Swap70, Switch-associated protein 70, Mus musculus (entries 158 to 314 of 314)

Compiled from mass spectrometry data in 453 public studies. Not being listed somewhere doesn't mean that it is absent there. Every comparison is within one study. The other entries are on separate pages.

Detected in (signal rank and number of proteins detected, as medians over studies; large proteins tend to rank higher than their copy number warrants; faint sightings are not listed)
- aorta [no. 2100 of 4400 (3 studies, 1500 to 2200)]
- colon (Mus musculus with Citrobacter rodentium) [no. 2200 of 4700 (1 study)]
- Hoxb8-derived neutrophils [no. 2000 of 3900 (1 study)]
- jejunum [no. 2600 of 6700 (2 studies, 2000 to 3200)]
- sublingual gland [no. 2000 of 3900 (1 study)]
- ovary [no. 2700 of 6900 (2 studies, 2100 to 3200)]
- Pfa1 cells [no. 2100 of 4100 (1 study)]
- lymph node fibroblastic reticular cells [no. 1700 of 2800 (1 study)]
- skeletal muscle [no. 2300 of 5100 (4 studies, 1300 to 4300)]
- natural killer cells [no. 2200 of 4600 (2 studies, 1800 to 2700)]
- CD4+ T cells [no. 2800 of 7100 (7 studies, 680 to 4000)]
- small intestine [no. 2600 of 6000 (2 studies, 2100 to 3100)]
- muscle-tendon junction [no. 1900 of 3400 (1 study)]
- back skin [no. 2000 of 3600 (1 study)]
- tendon [no. 2000 of 3600 (1 study)]
- colon epithelial cells [no. 2600 of 5800 (4 studies, 1800 to 3100)]
- heart left ventricle [no. 2400 of 5000 (3 studies, 1500 to 2900)]
- thoracic aorta [no. 3000 of 7900 (1 study)]
- kidney [no. 2600 of 5800 (18 studies, middle half 2300 to 3300)]
- striatum [no. 3000 of 7200 (4 studies, 1600 to 4300)]
- synovial fluid cells [no. 2000 of 3100 (1 study)]
- quadriceps muscle [no. 2300 of 4000 (1 study)]
- right atrium [no. 2700 of 5500 (2 studies)]
- stomach [no. 3200 of 7700 (3 studies, 2500 to 3600)]
- alveolar macrophages [no. 2300 of 4000 (1 study)]
- cytotoxic T cells [no. 2900 of 6600 (5 studies, 1800 to 3100)]
- morula [no. 2100 of 3300 (1 study)]
- liver [no. 2800 of 5800 (43 studies, middle half 2300 to 3400)]
- kidney tubules [no. 3000 of 6600 (1 study)]
- dorsal root ganglion [no. 3300 of 7900 (3 studies, 1200 to 3700)]
- reprogrammed hepatocytes [no. 2300 of 3800 (1 study)]
- intestinal crypts [no. 2400 of 4100 (1 study)]
- left atrium [no. 2800 of 5300 (2 studies, 2700 to 2800)]
- cardiomyocytes [no. 2900 of 5800 (2 studies, 2800 to 3100)]
- AML12 cells [no. 2900 of 5600 (2 studies, 2300 to 3500)]
- pancreatic epithelial cells [no. 2900 of 5400 (1 study)]
- primary myoblasts [no. 3100 of 6000 (1 study)]
- mesangial cells [no. 2400 of 3500 (1 study)]
- small cell lung cancer cells [no. 3100 of 5700 (1 study)]
- astrocytes [no. 3400 of 6800 (2 studies, 2800 to 4000)]
- testis [no. 3800 of 8400 (3 studies, 2800 to 5100)]
- brain [no. 3500 of 7100 (12 studies, middle half 2500 to 4000)]
- pancreas [no. 3600 of 7400 (2 studies, 3200 to 4000)]
- round spermatids [no. 3500 of 7000 (1 study)]
- heart [no. 2900 of 4800 (11 studies, middle half 2100 to 3300)]
- pancreatic cancer cells [no. 3600 of 7100 (1 study)]
- soleus muscle [no. 3000 of 4800 (3 studies, 780 to 3100)]
- circle of Willis [no. 2700 of 4000 (1 study)]
- midbrain [no. 3100 of 5100 (1 study)]
- adipose tissue [no. 3500 of 6500 (1 study)]
- left ventricle [no. 3000 of 4800 (3 studies, 2500 to 3100)]
- right ventricle [no. 3100 of 4900 (3 studies, 2500 to 3400)]
- paw skin [no. 3700 of 6900 (2 studies, 3200 to 4100)]
- cortex [no. 3600 of 6700 (1 study)]
- hippocampus [no. 3600 of 6700 (8 studies, middle half 3300 to 3900)]
- colon epithelium (Mus musculus with Citrobacter rodentium) [no. 3600 of 6300 (1 study)]
- intestinal organoids [no. 3400 of 5300 (2 studies, 2900 to 3800)]
- pancreatic cancer organoids [no. 3300 of 5100 (1 study)]
- hippocampal neurons [no. 4000 of 7300 (2 studies, 3200 to 4700)]
- retina [no. 4100 of 7700 (1 study)]
- cerebral cortex [no. 3900 of 7000 (5 studies, 3000 to 4500)]
- neuroblastoma tumor [no. 4300 of 8200 (2 studies, 4000 to 4600)]
- embryonic cerebral cortex [no. 3700 of 6200 (2 studies, 3200 to 4200)]
- Neuro-2a cells [no. 4100 of 7200 (2 studies, 3900 to 4300)]
- prefrontal cortex [no. 4000 of 6300 (2 studies, 3500 to 4400)]
- cortical neurons [no. 4200 of 6900 (3 studies, 2800 to 5200)]
- MIN6 cells [no. 4600 of 8300 (1 study)]
- mIMCD3 cells [no. 3800 of 5400 (1 study)]
- intestinal epithelial cells [no. 4400 of 7300 (1 study)]
- cerebellum [no. 4500 of 6900 (3 studies, 4200 to 4600)]
- mammary xenograft tumor (Homo sapiens with Mus musculus) [no. 5100 of 8300 (1 study)]
- thalamus [no. 5300 of 8800 (1 study)]

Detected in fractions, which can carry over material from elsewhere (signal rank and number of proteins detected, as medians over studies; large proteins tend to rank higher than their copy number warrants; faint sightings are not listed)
- lung, nuclear extract [no. 310 of 7400 (1 study)]
- brain endothelial cells, culture medium [no. 250 of 2000 (1 study)]
- small intestinal epithelial cells, cytosol [no. 390 of 4900 (1 study)]
- brain microvessels, microvascular fragments [no. 840 of 9100 (1 study)]
- kidney, nuclear extract [no. 790 of 7200 (1 study)]
- dermal microvascular endothelial cells, extracellular vesicles [no. 570 of 3300 (1 study)]
- embryonic fibroblasts, cytoplasm [no. 520 of 2000 (1 study)]
- brain endothelial cells, extracellular vesicles [no. 820 of 4900 (1 study)]
- small intestinal epithelial cells, membranes [no. 940 of 6400 (1 study)]
- primary myoblasts, cytoplasm [no. 760 of 3800 (1 study)]
- embryonic stem cells, chromatin [no. 970 of 5700 (2 studies, 330 to 1600)]
- bone marrow, cytoplasm [no. 1100 of 7300 (1 study)]
- liver, nuclear extract [no. 1200 of 6500 (1 study)]
- mesothelial cells, cytosol [no. 1100 of 4200 (1 study)]
- C2C12 cells, cytoplasm [no. 1600 of 6900 (1 study)]
- striatum, synaptosomes [no. 1900 of 7800 (1 study)]
- bone marrow, membranes [no. 2100 of 8900 (1 study)]

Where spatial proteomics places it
- cytoplasm [liver]

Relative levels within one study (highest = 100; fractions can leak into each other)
- glomerular endothelial cells 100, mesangial cells 17, podocytes 7
- spleen 100, thymus 2, lung 1
- blastocyst 100, morula 33, late 2-cell embryo 30, MII oocytes 30, down to late 1-cell embryo 19
- cultured microglia 100, microglia 52, BV-2 cells 43
- kidney 100, liver 88, brain 57
- lung 100, spleen 47, subcutaneous white adipose tissue 38, bone marrow 36, down to brain 14
- sciatic nerve 100, dorsal root ganglion 48, paw skin 28, dorsal spinal cord 17
- fractions of neural stem cells: cytosol 100, whole 58, nucleus 17
- fractions of 4T1 cells: large extracellular vesicles 100, 2800 g pellet 62, blebbisomes 56, small extracellular vesicles 45, down to motile vesicles 36

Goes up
- B cells purified from lymph nodes of adult C57BL/6 mice | anti-CD40 (40 h) vs naive | 1.9x (n=3)
- B cells purified from lymph nodes of adult C57BL/6 mice | anti-IgM (40 h) vs naive | 1.7x (n=3)
- B cells purified from lymph nodes of adult C57BL/6 mice | anti-IgM + anti-CD40 (40 h) vs naive | 1.5x (n=3)
- blastocysts from C57BL/6J female x PWK/PhJ male mice, cultured in vitro from 8-cell embryos vs full-grown oocytes of C57BL/6J female mice | blastocyst vs full-grown oocyte | quantified only in Blastocyst (n=2)
- interscapular brown adipose tissue of mice | high-fat diet vs normal chow diet | 1.3x (n=4)
- CD8 T cells sorted from lymph nodes of P14 TCR-transgenic mice after in vitro peptide stimulation | PD184352 (2 uM) vs no inhibitor, both GP33-stimulated for 24 h | 2.1x (n=3)
- mouse CD8 T cells activated and expanded in culture for 8 days | Dot1l knockout vs wild type | 1.8x (n=4)
- mouse CD8 T cells activated and expanded in culture for 8 days | SGC-0946 vs DMSO | 1.6x (n=4)
- epididymal visceral white adipose tissue of mice | 4 weeks high-fat diet then 4 weeks chow vs 8 weeks regular chow | 3.5x (n=5)
- immortalized bone-marrow-derived macrophages from mice | Pam3CSK4 (100 ng/mL, 6 h) vs untreated | 1.7x (n=3)
- immortalized bone-marrow-derived macrophages from mice | Pam3CSK4 priming then transfected Kdo2-lipid A vs untreated | 1.8x (n=3)
- immortalized mouse macrophages with CRISPR MARCKS knockout | LPS (6 h) vs untreated, in MARCKS knockout cells | 1.5x (n=3)
- kidney of adult mice | unilateral ureteral obstruction vs sham operation | 3.1x (n=5)
- liver of mice | advanced NASH (fibrotic) vs normal | 1.7x (n=8)
- matrix vesicles isolated from extracellular matrix of MC3T3-E1 mouse osteoblast cultures | day 21 vs day 7 of osteogenic differentiation | 1.3x (n=3)
- oocyte-like cells (mini-oocytes) induced in culture from mouse embryonic stem cells vs fully grown oocytes collected from ovaries of mice | 4F mini-oocytes (day 21) vs in vivo fully grown oocytes | 4.9x (n=3)
- oocyte-like cells (mini-oocytes) induced in culture from mouse embryonic stem cells vs fully grown oocytes collected from ovaries of mice | 8F mini-oocytes (day 21) vs in vivo fully grown oocytes | 4x (n=3)
- mouse prostate cancer MPC3 cells | RNF185 shRNA knockdown vs empty pLKO vector control | 2.1x (n=3)
- MutuDC dendritic cell line from mouse | CpG vs mock | 3.8x (n=3)
- mouse NIH-3T3 fibroblasts | valinomycin with oleic acid vs valinomycin alone | 2x (n=3)
- pancreatic islets of female mice | beta-cell Vps41 knockout vs floxed control | 2.5x (n=3)
- right ventricle of mice | Pkp2 conditional knockout vs control | 1.3x (n=5)
- sorted male germ cells from mouse testis | round spermatids vs late diplotene spermatocytes | 2.3x (n=3)
- back skin of adult mice | imiquimod with vehicle gel vs vehicle gel only | 1.9x (n=6)
- spleen of C57BL/6J mice | 4 weeks vs 1 week of age | 2.5x (n=10)
- superior mesenteric artery of 14-week-old mice | smooth muscle-specific LRP1 knockout vs wild type | 2.1x (n=4)

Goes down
- sorted CD45-intermediate B220-intermediate IgM-negative pro- and pre-B cell precursors from bone marrow of mice | leukemia with heterozygous mutant IL7R vs control pro/pre-B cells | 3.2x (n=3)
- sorted CD45-intermediate B220-intermediate IgM-negative pro- and pre-B cell precursors from bone marrow of mice | leukemia with homozygous mutant IL7R vs control pro/pre-B cells | 2.4x (n=3)
- mouse embryonic fibroblasts and early iPSC colonies during reprogramming with Yamanaka factors | CYLD-deficient vs wild-type, day 3 of reprogramming | 2.1x (n=3)
- mouse embryonic fibroblasts and early iPSC colonies during reprogramming with Yamanaka factors | CYLD-deficient vs wild-type, day 4 of reprogramming | 1.9x (n=3)
- immortalized mouse embryonic fibroblasts | Clpp knockout vs control, both with non-targeting siRNA | 1.6x (n=3)
- liver of female Lal-/- (lysosomal acid lipase-deficient) mice | lanifibranor (30 mg/kg, 21 days) vs vehicle | 1.5x (n=4)
- CD11b-positive microglia isolated from cerebrum of mice | APP NL-G-F knock-in vs wild type, 12 months old | 1.6x (n=3)
- naive CD4+ T cells purified from spleens of mice | 24 h activation with anti-CD3/CD28 vs resting, young mice | 2.6x (n=3)
- neocortex lysate of CD-1 mice | E15.5 vs E14 | 1.9x (n=3)
- oocytes isolated from mouse ovaries | postnatal day 5 vs day 2 | 1.7x (n=6)

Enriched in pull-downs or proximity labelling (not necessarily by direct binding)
- streptavidin pull-downs of biotinylated proteins from cortex of adult mice with astrocyte-specific AAV expression | astrocyte TurboID pull-down vs tdTomato control pull-down, both PBS-injected | 5.9x (n=3)
- streptavidin pull-downs of biotinylated proteins from cortex of adult mice with astrocyte-specific AAV expression | astrocyte TurboID pull-down vs tdTomato control pull-down, both LPS-injected | 4.5x (n=3)

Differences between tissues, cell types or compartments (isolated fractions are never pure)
- extracellular vesicles from mouse 4T1 breast cancer cells | MoVes vs large EVs | 3.1x lower (n=3)
- Mus musculus | brain capillary fraction vs whole brain lysate | 2.1x higher (n=4)
- Mus musculus | isolated brain endothelial cells vs full brain tissue | 11x higher (n=4)
- Mus musculus | cerebellum vs frontal cortex | 1.7x lower (n=8)
- Mus musculus | GFP-positive interneurons vs GFP-negative cells, both sham | 3.7x lower (n=6)
- Mus musculus | cTECs vs mTECs | 1.6x lower (n=3)
- Mus musculus | dorsal spinal cord vs dorsal root ganglia | 2.8x lower (n=6)
- Mus musculus | kidney vs brain | 1.7x higher (n=2)
- Mus musculus nuclear extract | kidney vs liver, ZT4 | 1.9x higher (n=3)
- Mus musculus nuclear extract | kidney vs liver, ZT7 | 1.6x higher (n=3)
- Mus musculus | liver vs brain | 1.5x higher (n=2)
- Mus musculus nuclear extract | lung vs liver, ZT7 | 3.6x higher (n=3)
- Mus musculus nuclear extract | lung vs liver, ZT10 | 3.8x higher (n=3)
- Mus musculus | mesangial cells vs endothelial cells | 5.7x lower (n=5)
- mouse neural stem cells | nucleus vs whole cell input | 3.4x lower (n=4)
- mouse neural stem cells | nucleus vs cytosol | 6.1x lower (n=4)
- Mus musculus | pDC vs cDC1 | 1.7x lower (n=4)
- Mus musculus | pDC vs cDC2 | 1.8x lower (n=4)
- Mus musculus | podocytes vs endothelial cells | 15x lower (n=5)
- Mus musculus | thymus vs spleen | 59x lower (n=3)